**ID2 (DNA-binding protein inhibitor ID-2) in Homo sapiens**

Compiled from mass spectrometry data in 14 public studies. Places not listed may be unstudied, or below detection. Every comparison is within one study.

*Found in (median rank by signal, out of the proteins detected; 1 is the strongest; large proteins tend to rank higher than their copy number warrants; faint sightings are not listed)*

- Ramos cells  no. 2500 of 6800 (1 study)
- urinary bladder  no. 2500 of 4600 (1 study)
- lymphoma cell lines  no. 5900 of 9100 (1 study)

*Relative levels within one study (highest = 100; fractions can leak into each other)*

- TANOUE cells 100, KOPN-8 cells 58, MN-60 cells 57, SUP-B15 cells 45, down to COG-LL-319h cells 7

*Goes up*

- human HEK293T cells | chronic heat stress 39 °C for 1 day vs 37 °C, wild type | 1.9× (n=3)
- human HEK293T cells | MG132 vs DMSO in complete medium | 3.1× (n=4)
- human HEK293T cells | MG132 vs DMSO in cysteine-free medium | 13× (n=4)
- human IMR90 lung fibroblasts | 8 uM Bortezomib (4 h) vs untreated, proliferative cells | 8.5× (n=4)

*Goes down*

- human Huh7 hepatoma cells | 10 mM FAC vs untreated | 1.7× (n=4)
- human IMR90 lung fibroblasts | replicative senescence vs proliferative, both treated with 8 uM Bortezomib for 4 h | 1.6× (n=4)

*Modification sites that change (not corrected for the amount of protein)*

- S14 phosphorylation (Q02363): human BE(2)-C MYCN-amplified neuroblastoma cells | MitoQ vs untreated | 3.6× lower (n=3)
- S14 phosphorylation (Q02363): human BL-2 Burkitt lymphoma cells | 30 min anti-IgM stimulation vs unstimulated, both with DMSO solvent | 1.9× higher (n=2)
- S14 phosphorylation (Q02363): human BT-474 cells | 10% serum (10 min) vs untreated | 2.5× higher (n=4)
- S14 phosphorylation (Q02363): human cardiac myocytes (HCM) in culture | 10% serum (10 min) vs untreated | 2.2× higher (n=4)
- S14 phosphorylation (Q02363): human DLD-1 cells | 10% serum (10 min) vs untreated | 6.5× higher (n=4)
- S14 phosphorylation (Q02363): human HaCaT cells | 10% serum (10 min) vs untreated | 4.7× higher (n=4)
- S14 phosphorylation (Q02363): human HCT116 cells | Salmonella infection (2 h) vs uninfected | 1.8× lower (n=3)
- S14 phosphorylation (Q02363): human HCT116 cells | Salmonella infection for 2 h vs 30 min | 2× lower (n=3)
- S14 phosphorylation (Q02363): human hepatocellular carcinoma cells, phosphopeptide-enriched | glucagon vs vehicle | 6.2× higher (n=4)
- S14 phosphorylation (Q02363): human HepG2 cells | 10% serum (10 min) vs untreated | 2.5× higher (n=4)
- S14 phosphorylation (Q02363): human Jurkat T cells | activation for 6 h vs unstimulated | 3.1× higher (n=3)
- S14 phosphorylation (Q02363): human ML-1 cells | 10% serum (10 min) vs untreated | 2.9× higher (n=4)